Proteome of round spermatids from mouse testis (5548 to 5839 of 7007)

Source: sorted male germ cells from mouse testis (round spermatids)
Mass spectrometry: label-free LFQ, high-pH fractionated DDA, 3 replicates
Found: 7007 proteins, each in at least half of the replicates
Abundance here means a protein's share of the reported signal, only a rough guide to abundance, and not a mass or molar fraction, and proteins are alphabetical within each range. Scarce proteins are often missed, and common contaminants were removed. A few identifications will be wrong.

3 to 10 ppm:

| Gene | Name |
| --- | --- |
| Adam24 | Disintegrin and metalloproteinase domain-containing protein 24 |
| Adat1 | tRNA-specific adenosine deaminase 1 |
| Aga | N(4)-(beta-N-acetylglucosaminyl)-L-asparaginase |
| Akt1 | RAC-alpha serine/threonine-protein kinase |
| Ammecr1 | Nuclear protein AMMECR1 |
| Ankrd27 | Ankyrin repeat domain-containing protein 27 |
| Arxes2/Arxes1 | Adipocyte-related X-chromosome expressed sequence 2 |
| Axin1 | Axin-1 |
| Bag2 | BAG family molecular chaperone regulator 2 |
| Brcc3 | Lys-63-specific deubiquitinase BRCC36 |
| Bud23 | 18S rRNA (guanine-N(7))-methyltransferase |
| Capn7 | Calpain-7 |
| Cdnf | Cerebral dopamine neurotrophic factor |
| Cenps | Centromere protein S |
| Cfap184 | Cilia- and flagella-associated protein 184 |
| Cfap210 | Cilia- and flagella- associated protein 210 |
| Cfap95 | Cilia- and flagella-associated protein 95 |
| Clu | Clusterin |
| D3Ertd751e | UPF0462 protein C4orf33 homolog |
| Ddi1 | Protein DDI1 homolog 1 |
| Dguok | Deoxyguanosine kinase, mitochondrial |
| Dzip1 | Cilium assembly protein DZIP1 |
| Ecsit | Evolutionarily conserved signaling intermediate in Toll pathway, mitochondrial |
| Eif2ak4 | eIF-2-alpha kinase GCN2 |
| Eif4ebp2 | Eukaryotic translation initiation factor 4E-binding protein 2 |
| Entr1 | Endosome-associated-trafficking regulator 1 |
| Epn1 | Epsin-1 |
| Erich6 | Glutamate-rich protein 6 |
| Ezh1 | Histone-lysine N-methyltransferase EZH1 |
| Fam133b | Protein FAM133B |
| Fam83d | Protein FAM83D |
| Fhip2b | FHF complex subunit HOOK-interacting protein 2B |
| Foxj1 | Forkhead box protein J1 |
| Fzr1 | Fizzy-related protein homolog |
| Gemin7 | Gem-associated protein 7 |
| Gga3 | ADP-ribosylation factor-binding protein GGA3 |
| Gpalpp1 | GPALPP motifs-containing protein 1 |
| Gpatch4 | G patch domain-containing protein 4 |
| Gpn2 | GPN-loop GTPase 2 |
| Gpr180 | Integral membrane protein GPR180 |
| Gpsm2 | G-protein-signaling modulator 2 |
| Hax1 | HCLS1-associated protein X-1 |
| Hmgcr | 3-hydroxy-3-methylglutaryl-coenzyme A reductase |
| Ireb2 | Iron-responsive element-binding protein 2 |
| Itgb2 | Integrin beta-2 |
| Jmjd8 | JmjC domain-containing protein 8 |
| Kat2a | Histone acetyltransferase KAT2A |
| Kif13a | Kinesin-like protein KIF13A |
| Klhdc3 | Kelch domain-containing protein 3 |
| Kptn | KICSTOR complex protein kaptin |
| Kras | GTPase KRas |
| Kri1 | Protein KRI1 homolog |
| Krit1 | Krev interaction trapped protein 1 |
| Lpin2 | Phosphatidate phosphatase LPIN2 |
| Lrrc28 | Leucine-rich repeat-containing protein 28 |
| Lum | Lumican |
| Map1b | Microtubule-associated protein 1B |
| Mau2 | MAU2 chromatid cohesion factor homolog |
| Mcm8 | DNA helicase MCM8 |
| Mdm4 | Protein Mdm4 |
| Mettl22 | Methyltransferase-like protein 22 |
| Mzt1 | Mitotic-spindle organizing protein 1 |
| Nicn1 | Nicolin-1 |
| Nsd3 | Histone-lysine N-methyltransferase NSD3 |
| Nudt15 | Nucleotide triphosphate diphosphatase NUDT15 |
| Pex12 | Peroxisome assembly protein 12 |
| Phf20 | PHD finger protein 20 |
| Pkd2l2 | Polycystin-2-like protein 2 |
| Plekhg5 | Pleckstrin homology domain-containing family G member 5 |
| Prcp | Lysosomal Pro-X carboxypeptidase |
| Prkar2b | cAMP-dependent protein kinase type II-beta regulatory subunit |
| Prss41 | Serine protease 41 |
| Ptk2b | Protein-tyrosine kinase 2-beta |
| Pxk | PX domain-containing protein kinase-like protein |
| Q8BN57 | Protein C3orf33 homolog |
| Q8R092 | Protein C1orf43 homolog |
| R3hcc1l | Coiled-coil domain-containing protein R3HCC1L |
| Rad54b | DNA repair and recombination protein RAD54B |
| Ramac | RNA guanine-N7 methyltransferase activating subunit |
| Rftn1 | Raftlin |
| Rnaseh2c | Ribonuclease H2 subunit C |
| Rps6ka6 | Ribosomal protein S6 kinase alpha-6 |
| Rpusd2 | Pseudouridylate synthase RPUSD2 |
| Rrn3 | RNA polymerase I-specific transcription initiation factor RRN3 |
| Rrp36 | Ribosomal RNA processing protein 36 homolog |
| Rrp7a | Ribosomal RNA-processing protein 7 homolog A |
| Rsrp1 | Arginine/serine-rich protein 1 |
| Rsu1 | Ras suppressor protein 1 |
| Rusf1 | RUS family member 1 |
| Scoc | Short coiled-coil protein |
| Scpep1 | Retinoid-inducible serine carboxypeptidase |
| Sdcbp2 | Syntenin-2 |
| Sh3bp5l | SH3 domain-binding protein 5-like |
| Snx11 | Sorting nexin-11 |
| Sox5 | Transcription factor SOX-5 |
| Spo11 | Meiotic recombination protein SPO11 |
| Surf1 | Surfeit locus protein 1 |
| Taf11 | Transcription initiation factor TFIID subunit 11 |
| Taf1b | TATA box-binding protein-associated factor RNA polymerase I subunit B |
| Taf4b | Transcription initiation factor TFIID subunit 4B |
| Tmem59 | Transmembrane protein 59 |
| Tmem65 | Transmembrane protein 65 |
| Tmem70 | Transmembrane protein 70, mitochondrial |
| Tor1b | Torsin-1B |
| Trerf1 | Transcriptional-regulating factor 1 |
| Trim23 | E3 ubiquitin-protein ligase TRIM23 |
| Ubqln2 | Ubiquilin-2 |
| Wdr76 | WD repeat-containing protein 76 |
| Ythdf3 | YTH domain-containing family protein 3 |
| Zfp39 | Zinc finger protein 39 |
| Zfyve1 | Zinc finger FYVE domain-containing protein 1 |
| Znf106 | Zinc finger protein 106 |

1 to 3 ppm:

| Gene | Description |
| --- | --- |
| Abhd5 | 1-acylglycerol-3-phosphate O-acyltransferase ABHD5 |
| Acot2 | Acyl-coenzyme A thioesterase 2, mitochondrial |
| Agfg2 | Arf-GAP domain and FG repeat-containing protein 2 |
| Aggf1 | Angiogenic factor with G patch and FHA domains 1 |
| Ahi1 | Jouberin |
| Aida | Axin interactor, dorsalization-associated protein |
| Akt1s1 | Proline-rich AKT1 substrate 1 |
| Ankib1 | Ankyrin repeat and IBR domain-containing protein 1 |
| Arhgap33 | Rho GTPase-activating protein 33 |
| Atf7ip | Activating transcription factor 7-interacting protein 1 |
| Atg14 | Beclin 1-associated autophagy-related key regulator |
| Atg4c | Cysteine protease ATG4C |
| Bicra | BRD4-interacting chromatin-remodeling complex-associated protein |
| Brca2 | Breast cancer type 2 susceptibility protein homolog |
| Cacna1h | Voltage-dependent T-type calcium channel subunit alpha-1H |
| Cbx2 | Chromobox protein homolog 2 |
| Cbx7 | Chromobox protein homolog 7 |
| Ccdc127 | Coiled-coil domain-containing protein 127 |
| Ccdc54 | Coiled-coil domain-containing protein 54 |
| Ccdc62 | Coiled-coil domain-containing protein 62 |
| Cdk10 | Cyclin-dependent kinase 10 |
| Cdkl2 | Cyclin-dependent kinase-like 2 |
| Cebpzos | Protein CEBPZOS |
| Cenpk | Centromere protein K |
| Cfap69 | Cilia- and flagella-associated protein 69 |
| Clmn | Calmin |
| Cmc1 | COX assembly mitochondrial protein homolog |
| Coa6 | Cytochrome c oxidase assembly factor 6 homolog |
| Coa8 | Cytochrome c oxidase assembly factor 8 |
| Col18a1 | Collagen alpha-1(XVIII) chain |
| Comt | Catechol O-methyltransferase |
| Csnk1g1 | Casein kinase I isoform gamma-1 |
| Ctsz | Cathepsin Z |
| Daam1 | Disheveled-associated activator of morphogenesis 1 |
| Dcdc2 | Doublecortin domain-containing protein 2 |
| Dnm1 | Dynamin-1 |
| Dnmt3a | DNA (cytosine-5)-methyltransferase 3A |
| Dusp29 | Dual specificity phosphatase 29 |
| Epc1 | Enhancer of polycomb homolog 1 |
| Extl2 | Exostosin-like 2 |
| Fam117b | Protein FAM117B |
| Farp2 | FERM, ARHGEF and pleckstrin domain-containing protein 2 |
| Fdx2 | Ferredoxin-2, mitochondrial |
| Fmn1 | Formin-1 |
| Fntb | Protein farnesyltransferase subunit beta |
| Frmd8 | FERM domain-containing protein 8 |
| Frzb | Secreted frizzled-related protein 3 |
| Gas8 | Dynein regulatory complex subunit 4 |
| Glb1l3 | Beta-galactosidase-1-like protein 3 |
| Gnas | Guanine nucleotide-binding protein G(s) subunit alpha isoforms XLas |
| Gnaz | Guanine nucleotide-binding protein G(z) subunit alpha |
| Golga7 | Golgin subfamily A member 7 |
| Gorasp1 | Golgi reassembly-stacking protein 1 |
| Gpsm1 | G-protein-signaling modulator 1 |
| Gtpbp2 | GTP-binding protein 2 |
| Helz | Probable helicase with zinc finger domain |
| Hira | Protein HIRA |
| Hras | GTPase HRas |
| Ikbkb | Inhibitor of nuclear factor kappa-B kinase subunit beta |
| Ilvbl | 2-hydroxyacyl-CoA lyase 2 |
| Inhba | Inhibin beta A chain |
| Kiaa0753 | Protein moonraker |
| Kif18b | Kinesin-like protein KIF18B |
| Kiz | Centrosomal protein kizuna |
| Kmt5c | Histone-lysine N-methyltransferase KMT5C |
| Lamc1 | Laminin subunit gamma-1 |
| Lims1/Lims2 | LIM and senescent cell antigen-like-containing domain protein 1 |
| Lin7c | Protein lin-7 homolog C |
| Lipt2 | Octanoyl-[acyl-carrier-protein]:protein N-octanoyltransferase LIPT2, mitochondrial |
| Lrmda | Leucine-rich melanocyte differentiation-associated protein |
| Lrrc1 | Leucine-rich repeat-containing protein 1 |
| Lrrc57 | Leucine-rich repeat-containing protein 57 |
| Lyplal1 | Lysophospholipase-like protein 1 |
| Mad2l1bp | MAD2L1-binding protein |
| Majin | Membrane-anchored junction protein |
| Map3k7 | Mitogen-activated protein kinase kinase kinase 7 |
| Mapda | N6-Methyl-AMP deaminase |
| Mblac1 | Metallo-beta-lactamase domain-containing protein 1 |
| Mcm9 | DNA helicase MCM9 |
| Meiob | Meiosis-specific with OB domain-containing protein |
| Men1 | Menin |
| Mettl5 | rRNA N(6)-adenosine-methyltransferase METTL5 |
| Mmaa | Methylmalonic aciduria type A homolog, mitochondrial |
| Morn5 | MORN repeat-containing protein 5 |
| Mrpl18 | Large ribosomal subunit protein uL18m |
| Mrpl52 | Large ribosomal subunit protein mL52 |
| Mtfr1 | Mitochondrial fission regulator 1 |
| Mtres1 | Mitochondrial transcription rescue factor 1 |
| Myo5b | Unconventional myosin-Vb |
| Nadk | NAD kinase |
| Nceh1 | Neutral cholesterol ester hydrolase 1 |
| Nek7 | Serine/threonine-protein kinase Nek7 |
| Nepro | Nucleolus and neural progenitor protein |
| Nme6 | Nucleoside diphosphate kinase 6 |
| Noa1 | Nitric oxide-associated protein 1 |
| Npat | Protein NPAT |
| Nprl2 | GATOR1 complex protein NPRL2 |
| Nrbf2 | Nuclear receptor-binding factor 2 |
| Odr4 | Protein odr-4 homolog |
| Ofd1 | Centriole and centriolar satellite protein OFD1 |
| Orc1 | Origin recognition complex subunit 1 |
| Osbpl2 | Oxysterol-binding protein-related protein 2 |
| Otud5 | OTU domain-containing protein 5 |
| P4ha1 | Prolyl 4-hydroxylase subunit alpha-1 |
| Pacc1 | Proton-activated chloride channel |
| Paqr3 | Progestin and adipoQ receptor family member 3 |
| Parp14 | Protein mono-ADP-ribosyltransferase PARP14 |
| Pdlim3 | PDZ and LIM domain protein 3 |
| Phlpp1 | PH domain leucine-rich repeat-containing protein phosphatase 1 |
| Pik3ca | Phosphatidylinositol 4,5-bisphosphate 3-kinase catalytic subunit alpha isoform |
| Plgrkt | Plasminogen receptor (KT) |
| Pnkd | Probable thioesterase PNKD |
| Pola1 | DNA polymerase alpha catalytic subunit |
| Pole | DNA polymerase epsilon catalytic subunit A |
| Polg | DNA polymerase subunit gamma-1 |
| Polr3k | DNA-directed RNA polymerase III subunit RPC10 |
| Pot1 | Protection of telomeres protein 1 |
| Prex1 | Phosphatidylinositol 3,4,5-trisphosphate-dependent Rac exchanger 1 protein |
| Q9CQ90 | Uncharacterized protein C9orf85 homolog |
| Rab3il1 | Guanine nucleotide exchange factor for Rab-3A |
| Rap2c | Ras-related protein Rap-2c |
| Rb1 | Retinoblastoma-associated protein |
| Rbck1 | RanBP-type and C3HC4-type zinc finger-containing protein 1 |
| Rdh13 | Retinol dehydrogenase 13 |
| Rft1 | Man(5)GlcNAc(2)-PP-dolichol translocation protein RFT1 |
| Riok3 | Serine/threonine-protein kinase RIO3 |
| Rnf166 | E3 ubiquitin-protein ligase RNF166 |
| Rnf181 | E3 ubiquitin-protein ligase RNF181 |
| Rnf26 | E3 ubiquitin-protein ligase RNF26 |
| Rnf34 | E3 ubiquitin-protein ligase RNF34 |
| Rnf8 | E3 ubiquitin-protein ligase RNF8 |
| Rptor | Regulatory-associated protein of mTOR |
| Rraga/Rragb | Ras-related GTP-binding protein A |
| Sdf2 | Stromal cell-derived factor 2 |
| Sec14l1 | SEC14-like protein 1 |
| Serpina5 | Plasma serine protease inhibitor |
| Sh3pxd2b | SH3 and PX domain-containing protein 2B |
| Siae | Sialate O-acetylesterase |
| Sigmar1 | Sigma non-opioid intracellular receptor 1 |
| Slc12a7 | Solute carrier family 12 member 7 |
| Slc25a28 | Mitoferrin-2 |
| Slc44a2 | Choline transporter-like protein 2 |
| Slc4a7 | Sodium bicarbonate cotransporter 3 |
| Smurf2 | E3 ubiquitin-protein ligase SMURF2 |
| Snap47 | Synaptosomal-associated protein 47 |
| Sorbs1 | Sorbin and SH3 domain-containing protein 1 |
| Spdya | Speedy protein A |
| Swt1 | Transcriptional protein SWT1 |
| Taf5l | TAF5-like RNA polymerase II p300/CBP-associated factor-associated factor 65 kDa subunit 5L |
| Tasp1 | Threonine aspartase 1 |
| Tbc1d10b | TBC1 domain family member 10B |
| Tektl1 | Tektin-like protein 1 |
| Tesk1 | Dual specificity testis-specific protein kinase 1 |
| Tgm2 | Protein-glutamine gamma-glutamyltransferase 2 |
| Tiam1 | Rho guanine nucleotide exchange factor TIAM1 |
| Tinf2 | TERF1-interacting nuclear factor 2 |
| Tle3 | Transducin-like enhancer protein 3 |
| Tmem131 | Transmembrane protein 131 |
| Tmem259 | Membralin |
| Tmtc3 | Protein O-mannosyl-transferase TMTC3 |
| Tnip1 | TNFAIP3-interacting protein 1 |
| Tst | Thiosulfate sulfurtransferase |
| Ttc14 | Tetratricopeptide repeat protein 14 |
| Ttc3 | E3 ubiquitin-protein ligase TTC3 |
| Ttll13 | Tubulin polyglutamylase TTLL13 |
| Ube2c | Ubiquitin-conjugating enzyme E2 C |
| Ube2j2 | Ubiquitin-conjugating enzyme E2 J2 |
| Vhl | von Hippel-Lindau disease tumor suppressor |
| Vps37b | Vacuolar protein sorting-associated protein 37B |
| Washc1 | WASH complex subunit 1 |
| Whr1 | Winged helix repair factor 1 |
| Wwp1 | NEDD4-like E3 ubiquitin-protein ligase WWP1 |
| Yeats2 | YEATS domain-containing protein 2 |
| Zbtb44 | Zinc finger and BTB domain-containing protein 44 |
| Zbtb48 | Zinc finger and BTB domain-containing protein 48 |
| Zdbf2 | DBF4-type zinc finger-containing protein 2 homolog |
| Zmiz2 | Zinc finger MIZ domain-containing protein 2 |
| Znf24 | Zinc finger protein 24 |
| Znf516 | Zinc finger protein 516 |
| Znf654 | Zinc finger protein 654 |